# Ighv3-72l1 Ig-like domain-containing protein, Rattus norvegicus

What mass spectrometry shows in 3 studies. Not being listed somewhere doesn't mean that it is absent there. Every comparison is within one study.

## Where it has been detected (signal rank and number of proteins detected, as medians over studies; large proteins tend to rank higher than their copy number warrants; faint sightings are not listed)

- thymus | #1500 of 3800 (1 study)
- urine | #1100 of 1900 (1 study)
- prostate | #2200 of 3900 (1 study)